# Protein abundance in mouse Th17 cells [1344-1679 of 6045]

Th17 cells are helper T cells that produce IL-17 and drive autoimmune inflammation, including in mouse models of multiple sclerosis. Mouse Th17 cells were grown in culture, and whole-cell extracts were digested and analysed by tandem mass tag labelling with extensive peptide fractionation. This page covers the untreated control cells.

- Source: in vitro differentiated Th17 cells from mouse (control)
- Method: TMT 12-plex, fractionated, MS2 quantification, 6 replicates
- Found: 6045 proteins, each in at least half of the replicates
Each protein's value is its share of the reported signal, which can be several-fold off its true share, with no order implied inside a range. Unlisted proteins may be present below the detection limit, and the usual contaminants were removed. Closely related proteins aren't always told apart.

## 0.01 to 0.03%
- 1300001I01Rik
- Abcf1
- Acad11
- Acadl
- Acot7
- Acsl3
- Actr1a
- Add1
- Agps
- Ahcyl1
- Akr1b1
- Ampd2
- Ankrd11
- Anxa11
- Ap2m1
- Apobec3
- Arfgap1
- Arfgap2
- Arfip1
- Arpc4
- Arpc5
- Asns
- Ass1
- Atl2
- Atp2c1
- Aurka
- B2m
- Bcor
- Blvra
- Bzw1
- Bzw2
- C2cd5
- Camk4
- Caprin1
- Cat
- Cbl
- Cblb
- Cbr1
- Cbr4
- Cbx3
- Ccdc12
- Ccdc22
- Ccdc25
- Ccdc47
- Ccdc50
- Ccm2
- Ccnt1
- Cdk5rap2
- Chmp1a
- Chmp1b1
- Chtop
- Cip2a
- Ckap2
- Clasrp
- Clpp
- Cntrl
- Cog5
- Comt
- Cops2
- Cops4
- Cops5
- Cox4i1
- Cox5b
- Cpne1
- Cpsf6
- Cpt2
- Cse1l
- Ctnnbl1
- Cul4a
- Cwc15
- Cwc27
- Cyp51a1
- Ddx20
- Ddx51
- Dennd11
- Dhrs7b
- Dhx36
- Dnajc19
- Dut
- Eif2b3
- Eif3d
- Eif3f
- Eif4e
- Eif4h
- Ell
- Emc1
- Eml4
- Eps15
- Erbin
- Erh
- Erlin1
- Etf1
- Exoc5
- Exoc8
- Exosc7
- Faah
- Fcho1
- Focad
- Foxk1
- Fxr1
- Galns
- Galnt7
- Gar1
- Gbp3
- Gbp9
- Gcc1
- Gfpt1
- Gimap4
- Gimap8
- Glb1
- Glipr2
- Gnai2
- Gstm1
- Gtse1
- H1-0
- H1fx
- Hdac7
- Helz
- Hibadh
- Hibch
- Hmga1
- Hnrnpa0
- Hnrnph2
- Il2ra
- Ilkap
- Inpp5b
- Ints6
- Irf4
- Kdm2a
- Kpna1
- Kti12
- Larp4
- Larp4b
- Lars2
- Ldhb
- Lmna
- Lpxn
- Lrpap1
- Lsp1
- Map1s
- Map2k3
- Mark2
- Mau2
- Mavs
- Mbd2
- Mbd3
- Mcl1
- Mecp2
- Mettl6
- Mif
- Mob4
- Mpp7
- Mre11
- Mrps27
- Mrps5
- Mta1
- Mthfd2
- Myl12b
- Myo5a
- Naa16
- Naa35
- Naga
- Nampt
- Napg
- Ncf1
- Ndc80
- Ndufa12
- Ndufaf2
- Ndufs8
- Nfatc2
- Niban1
- Nisch
- Nkrf
- Nln
- Nmt2
- Nol6
- Nploc4
- Nrdc
- Nsd3
- Nsfl1c
- Nsrp1
- Nub1
- Nudt9
- Nup35
- Nup62
- Ogfr
- Opa1
- Os9
- P4ha1
- Paxbp1
- Pcbp1
- Pck2
- Pdcd5
- Pdcl3
- Pes1
- Pfkm
- Phf5a
- Pi4ka
- Pik3c2a
- Plcg1
- Plcg2
- Polb
- Pop1
- Ppfia1
- Ppp1r10
- Ppp1r18
- Ppp1r7
- Ppp2r2a
- Ppp4r2
- Prdx2
- Prim1
- Prmt5
- Prpf18
- Prpf38b
- Psma5
- Psmb4
- Psmb8
- Psmd7
- Psmd8
- Psme3ip1
- Psmg1
- Pspc1
- Pstpip1
- Ptp4a2
- QNG1
- Qrich1
- Racgap1
- Rack1
- Ralgapb
- Ran
- Rbm14-rbm4
- Rbm17
- Rbm34
- Rbpj
- Rcl1
- Reps1
- Rexo4
- Rfc3
- Rfc4
- Rhoa
- Rnh1
- Rnps1
- Rp2
- Rpl7l1
- Rps23
- Rps29
- Rps6
- Rrp36
- Rrp9
- Safb2
- Samm50
- Sar1a
- Sbno1
- Sdf4
- Sec22b
- Selenbp1
- Senp3
- Sf3b4
- Sh3bp1
- Sh3glb1
- Sigirr
- Skic3
- Slc16a3
- Slc25a1
- Slc44a2
- Slc4a7
- Smarcd2
- Smg1
- Smu1
- Snx5
- Snx6
- Sod1
- Spcs2
- Srgap2
- Srsf5
- Srsf9
- Stag1
- Stau1
- Stxbp3
- Sugp1
- Sun1
- Svil
- Syne1
- Synj1
- Taf6
- Tasor
- Tbc1d9b
- Tbl2
- Tbrg4
- Tent4b
- Tgtp2
- Thoc3
- Thop1
- Thumpd3
- Thyn1
- Tm9sf3
- Tmed4
- Tmed5
- Tmed9
- Tmem209
- Tmem214
- Tmx1
- Tnfaip3
- Toe1
- Tor1aip1
- Trappc12
- Trmt11
- Ttc27
- Tubgcp2
- Txlna
- Ube2o
- Ube4b
- Ugdh
- Uhrf1
- Unc45a
- Upp1
- Uqcrb
- Use1
- Usp48
- Utp11
- Utp15
- Utp3
- Vac14
- Vcpip1
- Vps13a
- Vwa5a
- Wbp4
- Wdr70
- Wipf1
- Wrnip1
- Xpo5
- Yars2
- Ywhag
- Zc3h4
- Zcchc8
- Znf622